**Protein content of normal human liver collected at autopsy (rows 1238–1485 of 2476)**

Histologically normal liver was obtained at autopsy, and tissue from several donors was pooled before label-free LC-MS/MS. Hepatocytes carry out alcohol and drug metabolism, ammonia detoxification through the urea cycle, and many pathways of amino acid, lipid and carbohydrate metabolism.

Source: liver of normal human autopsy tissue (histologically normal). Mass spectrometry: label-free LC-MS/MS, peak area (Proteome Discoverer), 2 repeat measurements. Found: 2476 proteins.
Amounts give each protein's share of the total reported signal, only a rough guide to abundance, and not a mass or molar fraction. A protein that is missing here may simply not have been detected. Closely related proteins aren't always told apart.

1238. Glutathione S-transferase Mu 2 (GSTM2): 48 ppm
1239. Methylsterol monooxygenase 1 (MSMO1): 48 ppm, found in 1 of 2
1240. Rho-related GTP-binding protein RhoB (RHOB): 48 ppm
1241. Eukaryotic translation initiation factor 6 (EIF6): 48 ppm
1242. IST1 homolog (IST1): 48 ppm
1243. Apolipoprotein A-II (APOA2): 47 ppm
1244. Vacuolar protein sorting-associated protein 35 (VPS35): 47 ppm
1245. Valine--tRNA ligase (VARS1): 47 ppm
1246. Long-chain-fatty-acid--CoA ligase 4 (ACSL4): 47 ppm
1247. La-related protein 1 (LARP1): 47 ppm, found in 1 of 2
1248. Protein HTATIP2 (HTATIP2): 47 ppm
1249. Dolichyl-diphosphooligosaccharide--protein glycosyltransferase subunit STT3A (STT3A): 47 ppm
1250. NADH dehydrogenase [ubiquinone] 1 beta subcomplex subunit 4 (NDUFB4): 47 ppm
1251. Actin-related protein 2/3 complex subunit 3 (ARPC3): 46 ppm
1252. NADH dehydrogenase [ubiquinone] iron-sulfur protein 8, mitochondrial (NDUFS8): 46 ppm
1253. Anoctamin-6 (ANO6): 46 ppm, found in 1 of 2
1254. HLA class I histocompatibility antigen, A alpha chain (HLA-A): 46 ppm, found in 1 of 2
1255. UDP-glucose 4-epimerase (GALE): 46 ppm
1256. Heparin cofactor 2 (SERPIND1): 46 ppm
1257. Eukaryotic translation initiation factor 3 subunit G (EIF3G): 46 ppm
1258. Prolow-density lipoprotein receptor-related protein 1 (LRP1): 46 ppm
1259. PDZ and LIM domain protein 1 (PDLIM1): 46 ppm
1260. Transforming growth factor-beta-induced protein ig-h3 (TGFBI): 45 ppm
1261. Exocyst complex component 3-like protein 4 (EXOC3L4): 45 ppm
1262. Phosphoribosyl pyrophosphate synthase-associated protein 2 (PRPSAP2): 45 ppm
1263. Serpin H1 (SERPINH1): 45 ppm
1264. Thymosin beta-4 (TMSB4X): 45 ppm
1265. Platelet-activating factor acetylhydrolase IB subunit beta (PAFAH1B1): 45 ppm
1266. Ankyrin-1 (ANK1): 45 ppm
1267. U6 snRNA-associated Sm-like protein LSm3 (LSM3): 45 ppm
1268. Beta-hexosaminidase subunit beta (HEXB): 45 ppm
1269. Signal peptidase complex catalytic subunit SEC11A (SEC11A): 45 ppm
1270. Squalene synthase (FDFT1): 45 ppm
1271. Bifunctional glutamate/proline--tRNA ligase (EPRS1): 45 ppm
1272. Talin-2 (TLN2): 45 ppm
1273. Flotillin-2 (FLOT2): 45 ppm
1274. Protein NDRG1 (NDRG1): 45 ppm
1275. Deaminated glutathione amidase (NIT1): 44 ppm
1276. DNA-dependent protein kinase catalytic subunit (PRKDC): 44 ppm
1277. Glycine--tRNA ligase (GARS1): 44 ppm
1278. Prefoldin subunit 2 (PFDN2): 44 ppm
1279. Lysosome-associated membrane glycoprotein 2 (LAMP2): 44 ppm
1280. Heterochromatin protein 1-binding protein 3 (HP1BP3): 44 ppm
1281. 2-oxoadipate dehydrogenase complex component E1 (DHTKD1): 43 ppm
1282. Transformer-2 protein homolog beta (TRA2B): 43 ppm
1283. Inter-alpha-trypsin inhibitor heavy chain H1 (ITIH1): 43 ppm
1284. ADP-ribosylation factor 6 (ARF6): 43 ppm
1285. Large ribosomal subunit protein uL2 (RPL8): 43 ppm
1286. Fatty acid CoA ligase Acsl3 (ACSL3): 43 ppm
1287. 26S proteasome non-ATPase regulatory subunit 1 (PSMD1): 43 ppm
1288. Histidine ammonia-lyase (HAL): 43 ppm
1289. Translationally-controlled tumor protein (TPT1): 43 ppm
1290. Ferritin heavy chain (FTH1): 43 ppm
1291. Lamina-associated polypeptide 2, isoforms beta/gamma (TMPO): 43 ppm
1292. SEC14-like protein 4 (SEC14L4): 43 ppm
1293. Prolyl endopeptidase (PREP): 43 ppm
1294. Glutathione S-transferase Mu 3 (GSTM3): 43 ppm
1295. MICOS complex subunit MIC26 (APOO): 43 ppm
1296. Ribosomal protein eL42-like (RPL36AL): 43 ppm
1297. Heat shock 70 kDa protein 4 (HSPA4): 43 ppm
1298. Sorting and assembly machinery component 50 homolog (SAMM50): 42 ppm
1299. T-complex protein 1 subunit zeta-2 (CCT6B): 42 ppm, found in 1 of 2
1300. 5'-AMP-activated protein kinase catalytic subunit alpha-1 (PRKAA1): 42 ppm
1301. WD repeat and FYVE domain-containing protein 3 (WDFY3): 42 ppm, found in 1 of 2
1302. Gamma-butyrobetaine dioxygenase (BBOX1): 42 ppm
1303. U2 snRNP-associated SURP motif-containing protein (U2SURP): 42 ppm, found in 1 of 2
1304. Rho-related GTP-binding protein RhoC (RHOC): 42 ppm
1305. Transforming protein RhoA (RHOA): 42 ppm
1306. X-ray repair cross-complementing protein 6 (XRCC6): 42 ppm
1307. 26S proteasome non-ATPase regulatory subunit 9 (PSMD9): 42 ppm
1308. Serum amyloid A-1 protein (SAA1): 42 ppm
1309. Lysosomal protective protein (CTSA): 41 ppm
1310. Peptidyl-prolyl cis-trans isomerase F, mitochondrial (PPIF): 41 ppm
1311. Copine-1 (CPNE1): 41 ppm
1312. Arginine--tRNA ligase, cytoplasmic (RARS1): 41 ppm
1313. Large ribosomal subunit protein eL20 (RPL18A): 41 ppm, found in 1 of 2
1314. Solute carrier organic anion transporter family member 1B1 (SLCO1B1): 41 ppm
1315. Calmegin (CLGN): 41 ppm, found in 1 of 2
1316. Ras suppressor protein 1 (RSU1): 41 ppm
1317. Asialoglycoprotein receptor 2 (ASGR2): 41 ppm, found in 1 of 2
1318. Phosphoacetylglucosamine mutase (PGM3): 40 ppm
1319. COP9 signalosome complex subunit 3 (COPS3): 40 ppm, found in 1 of 2
1320. Sedoheptulokinase (SHPK): 40 ppm
1321. 26S proteasome non-ATPase regulatory subunit 6 (PSMD6): 40 ppm
1322. Lipoma-preferred partner (LPP): 40 ppm
1323. Sulfotransferase 1B1 (SULT1B1): 40 ppm
1324. Serine/arginine-rich splicing factor 4 (SRSF4): 40 ppm, found in 1 of 2
1325. Serine/arginine-rich splicing factor 5 (SRSF5): 40 ppm, found in 1 of 2
1326. Serine/arginine-rich splicing factor 6 (SRSF6): 40 ppm, found in 1 of 2
1327. 5-oxoprolinase (OPLAH): 40 ppm
1328. Coatomer subunit beta (COPB1): 40 ppm
1329. Mitochondrial inner membrane m-AAA protease component AFG3L2 (AFG3L2): 40 ppm
1330. Catenin alpha-1 (CTNNA1): 40 ppm
1331. GrpE protein homolog 1, mitochondrial (GRPEL1): 40 ppm
1332. Glutathione S-transferase kappa 1 (GSTK1): 40 ppm
1333. ATP synthase F(1) complex subunit epsilon, mitochondrial (ATP5F1E): 40 ppm
1334. Haloacid dehalogenase-like hydrolase domain-containing protein 2 (HDHD2): 39 ppm
1335. Small nuclear ribonucleoprotein Sm D2 (SNRPD2): 39 ppm
1336. 2-amino-3-carboxymuconate-6-semialdehyde decarboxylase (ACMSD): 39 ppm
1337. Calcium-regulated heat-stable protein 1 (CARHSP1): 39 ppm, found in 1 of 2
1338. Endoplasmic reticulum aminopeptidase 1 (ERAP1): 39 ppm
1339. Synaptojanin-2-binding protein (SYNJ2BP): 39 ppm
1340. MICOS complex subunit MIC19 (CHCHD3): 39 ppm
1341. 7-alpha-hydroxycholest-4-en-3-one 12-alpha-hydroxylase (CYP8B1): 39 ppm
1342. Serine/arginine-rich splicing factor 7 (SRSF7): 39 ppm, found in 1 of 2
1343. Ubiquitin thioesterase OTUB1 (OTUB1): 39 ppm
1344. ATP-dependent RNA helicase DDX3Y (DDX3Y): 39 ppm
1345. Sphingosine-1-phosphate lyase 1 (SGPL1): 39 ppm
1346. NADH dehydrogenase [ubiquinone] iron-sulfur protein 5 (NDUFS5): 39 ppm
1347. Glutamine--tRNA ligase (QARS1): 39 ppm
1348. Target of Myb1 membrane trafficking protein (TOM1): 38 ppm
1349. Alanine--glyoxylate aminotransferase 2, mitochondrial (AGXT2): 38 ppm
1350. CD59 glycoprotein (CD59): 38 ppm
1351. Phenylalanine--tRNA ligase alpha subunit (FARSA): 38 ppm
1352. Thioredoxin reductase 2, mitochondrial (TXNRD2): 38 ppm
1353. SH3 domain-binding glutamic acid-rich-like protein 3 (SH3BGRL3): 38 ppm
1354. NADH dehydrogenase [ubiquinone] 1 beta subcomplex subunit 9 (NDUFB9): 38 ppm
1355. cAMP-dependent protein kinase catalytic subunit alpha (PRKACA): 38 ppm
1356. Acetyl-coenzyme A synthetase, cytoplasmic (ACSS2): 38 ppm
1357. Serine/threonine-protein phosphatase CPPED1 (CPPED1): 38 ppm
1358. RNA-binding motif protein, X chromosome (RBMX): 37 ppm
1359. Tissue alpha-L-fucosidase (FUCA1): 37 ppm, found in 1 of 2
1360. Alpha-hemoglobin-stabilizing protein (AHSP): 37 ppm, found in 1 of 2
1361. Diablo IAP-binding mitochondrial protein (DIABLO): 37 ppm
1362. Xanthine dehydrogenase/oxidase (XDH): 37 ppm
1363. Eukaryotic translation initiation factor 3 subunit E (EIF3E): 37 ppm
1364. Aminoacyl tRNA synthase complex-interacting multifunctional protein 2 (AIMP2): 37 ppm
1365. Phospholipid hydroperoxide glutathione peroxidase GPX4 (GPX4): 37 ppm, found in 1 of 2
1366. Bone marrow stromal antigen 2 (BST2): 37 ppm
1367. CD166 antigen (ALCAM): 37 ppm
1368. Adapter molecule crk (CRK): 37 ppm
1369. ATP-dependent (S)-NAD(P)H-hydrate dehydratase (NAXD): 36 ppm
1370. Glucosamine-6-phosphate deaminase 1 (GNPDA1): 36 ppm, found in 1 of 2
1371. U6 snRNA-associated Sm-like protein LSm8 (LSM8): 36 ppm
1372. AP-1 complex subunit sigma-1A (AP1S1): 36 ppm, found in 1 of 2
1373. DnaJ homolog subfamily C member 11 (DNAJC11): 36 ppm
1374. Potassium-transporting ATPase alpha chain 1 (ATP4A): 36 ppm, found in 1 of 2
1375. Large ribosomal subunit protein uL24 (RPL26): 36 ppm
1376. Ribosomal protein uL3-like (RPL3L): 36 ppm
1377. NADH dehydrogenase [ubiquinone] 1 subunit C2 (NDUFC2): 36 ppm
1378. Kinectin (KTN1): 36 ppm
1379. NADP-dependent malic enzyme (ME1): 36 ppm
1380. Spectrin beta chain, non-erythrocytic 2 (SPTBN2): 36 ppm
1381. Trifunctional purine biosynthetic protein adenosine-3 (GART): 36 ppm
1382. E3 ubiquitin/ISG15 ligase TRIM25 (TRIM25): 36 ppm
1383. V-type proton ATPase catalytic subunit A (ATP6V1A): 36 ppm
1384. Caldesmon (CALD1): 36 ppm
1385. NADH-cytochrome b5 reductase 1 (CYB5R1): 35 ppm
1386. Cytochrome c oxidase assembly protein COX20, mitochondrial (COX20): 35 ppm, found in 1 of 2
1387. Transgelin-2 (TAGLN2): 35 ppm
1388. 2-oxoglutarate dehydrogenase-like, mitochondrial (OGDHL): 35 ppm
1389. Dual specificity protein phosphatase 3 (DUSP3): 35 ppm
1390. Lamin-B1 (LMNB1): 35 ppm
1391. Beta-1-syntrophin (SNTB1): 35 ppm
1392. Serine beta-lactamase-like protein LACTB, mitochondrial (LACTB): 35 ppm
1393. Pyridoxal phosphate homeostasis protein (PLPBP): 35 ppm
1394. Lamin-B2 (LMNB2): 35 ppm
1395. MICOS complex subunit MIC13 (MICOS13): 35 ppm, found in 1 of 2
1396. NHP2-like protein 1 (SNU13): 34 ppm
1397. Threonine--tRNA ligase 1, cytoplasmic (TARS1): 34 ppm
1398. Septin-9 (SEPTIN9): 34 ppm
1399. Vacuolar protein sorting-associated protein 29 (VPS29): 34 ppm
1400. Cathepsin G (CTSG): 34 ppm
1401. Peptidyl-prolyl cis-trans isomerase FKBP4 (FKBP4): 34 ppm
1402. Vesicle-associated membrane protein 2 (VAMP2): 34 ppm, found in 1 of 2
1403. HIG1 domain family member 2A, mitochondrial (HIGD2A): 34 ppm
1404. DnaJ homolog subfamily C member 3 (DNAJC3): 34 ppm
1405. Kininogen-1 (KNG1): 34 ppm
1406. Sorcin (SRI): 34 ppm
1407. Syntaxin-7 (STX7): 34 ppm
1408. TAR DNA-binding protein 43 (TARDBP): 34 ppm
1409. Isobutyryl-CoA dehydrogenase, mitochondrial (ACAD8): 34 ppm
1410. Phosphomannomutase 2 (PMM2): 34 ppm
1411. Chitinase domain-containing protein 1 (CHID1): 34 ppm
1412. UDP-glucuronosyltransferase 1A10 (UGT1A10): 34 ppm
1413. NSFL1 cofactor p47 (NSFL1C): 34 ppm
1414. Ribulose-phosphate 3-epimerase (RPE): 34 ppm
1415. Myotrophin (MTPN): 34 ppm
1416. Programmed cell death protein 6 (PDCD6): 34 ppm
1417. Splicing factor 3B subunit 3 (SF3B3): 33 ppm
1418. Regulator of microtubule dynamics protein 3 (RMDN3): 33 ppm
1419. Immunoglobulin heavy variable 3-74 (IGHV3-74): 33 ppm, found in 1 of 2
1420. Immunoglobulin heavy variable 3-7 (IGHV3-7): 33 ppm, found in 1 of 2
1421. Diphosphomevalonate decarboxylase (MVD): 33 ppm
1422. Tumor protein D54 (TPD52L2): 33 ppm
1423. FGGY carbohydrate kinase domain-containing protein (FGGY): 33 ppm
1424. Sorting nexin-1 (SNX1): 33 ppm
1425. Flotillin-1 (FLOT1): 33 ppm
1426. Bifunctional coenzyme A synthase (COASY): 33 ppm
1427. ATP-binding cassette sub-family C member 6 (ABCC6): 33 ppm
1428. Calpastatin (CAST): 33 ppm
1429. Interleukin enhancer-binding factor 3 (ILF3): 33 ppm
1430. Eukaryotic translation initiation factor 3 subunit C (EIF3C): 33 ppm
1431. Developmentally-regulated GTP-binding protein 1 (DRG1): 33 ppm
1432. Dipeptidyl peptidase 1 (CTSC): 33 ppm
1433. Spectrin alpha chain, erythrocytic 1 (SPTA1): 33 ppm
1434. Adapter SH3BGRL (SH3BGRL): 32 ppm
1435. Signal peptidase complex subunit 3 (SPCS3): 32 ppm, found in 1 of 2
1436. Large ribosomal subunit protein eL33 (RPL35A): 32 ppm
1437. Tetratricopeptide repeat protein 36 (TTC36): 32 ppm, found in 1 of 2
1438. Phosphopantothenate--cysteine ligase (PPCS): 32 ppm
1439. Collagen alpha-1(IV) chain (COL4A1): 32 ppm
1440. 26S proteasome regulatory subunit 7 (PSMC2): 32 ppm
1441. N-acylneuraminate cytidylyltransferase (CMAS): 32 ppm
1442. Peroxisomal membrane protein 2 (PXMP2): 32 ppm
1443. Adenylosuccinate synthetase isozyme 1 (ADSS1): 32 ppm
1444. All-trans-retinol 13,14-reductase (RETSAT): 32 ppm
1445. Epimerase family protein SDR39U1 (SDR39U1): 32 ppm
1446. Nuclear protein localization protein 4 homolog (NPLOC4): 32 ppm
1447. 1-acyl-sn-glycerol-3-phosphate acyltransferase beta (AGPAT2): 32 ppm, found in 1 of 2
1448. Complement component C9 (C9): 32 ppm, found in 1 of 2
1449. Heterogeneous nuclear ribonucleoprotein A0 (HNRNPA0): 32 ppm
1450. 3-keto-steroid reductase/17-beta-hydroxysteroid dehydrogenase 7 (HSD17B7): 32 ppm
1451. Immunoglobulin J chain (JCHAIN): 32 ppm
1452. Collagen alpha-2(IV) chain (COL4A2): 31 ppm
1453. Bcl-2-like protein 13 (BCL2L13): 31 ppm
1454. Tumor protein D52 (TPD52): 31 ppm
1455. Choline dehydrogenase, mitochondrial (CHDH): 31 ppm
1456. Heterogeneous nuclear ribonucleoprotein U-like protein 1 (HNRNPUL1): 31 ppm, found in 1 of 2
1457. Dynactin subunit 2 (DCTN2): 31 ppm
1458. Glyceraldehyde-3-phosphate dehydrogenase, testis-specific (GAPDHS): 31 ppm, found in 1 of 2
1459. Importin-5 (IPO5): 31 ppm
1460. NADH dehydrogenase [ubiquinone] 1 beta subcomplex subunit 11, mitochondrial (NDUFB11): 31 ppm, found in 1 of 2
1461. Ubiquitin carboxyl-terminal hydrolase 5 (USP5): 31 ppm
1462. 26S proteasome regulatory subunit 6A (PSMC3): 31 ppm
1463. Serine/arginine-rich splicing factor 2 (SRSF2): 31 ppm
1464. RuvB-like 1 (RUVBL1): 31 ppm
1465. Sorting nexin-3 (SNX3): 31 ppm
1466. Eukaryotic translation initiation factor 3 subunit B (EIF3B): 31 ppm
1467. 26S proteasome regulatory subunit 6B (PSMC4): 30 ppm
1468. N-acetylgalactosamine kinase (GALK2): 30 ppm
1469. Apolipoprotein C-II (APOC2): 30 ppm
1470. 5'-AMP-activated protein kinase subunit gamma-1 (PRKAG1): 30 ppm
1471. Apolipoprotein L2 (APOL2): 30 ppm
1472. Phosphoribosylformylglycinamidine synthase (PFAS): 30 ppm
1473. U6 snRNA-associated Sm-like protein LSm2 (LSM2): 30 ppm
1474. Thioredoxin-like protein 1 (TXNL1): 30 ppm
1475. Pro-cathepsin H (CTSH): 30 ppm
1476. Vesicle-fusing ATPase (NSF): 30 ppm
1477. Neurolysin, mitochondrial (NLN): 30 ppm
1478. Thrombospondin-1 (THBS1): 30 ppm
1479. NADH dehydrogenase [ubiquinone] 1 alpha subcomplex subunit 12 (NDUFA12): 30 ppm
1480. Basigin (BSG): 30 ppm
1481. Lysophospholipid acyltransferase 5 (LPCAT3): 30 ppm, found in 1 of 2
1482. Epidermal growth factor receptor kinase substrate 8-like protein 2 (EPS8L2): 30 ppm
1483. ADP-ribosylation factor-like protein 8B (ARL8B): 29 ppm
1484. ADP-ribosylation factor-like protein 8A (ARL8A): 29 ppm
1485. Transmembrane protein 70, mitochondrial (TMEM70): 29 ppm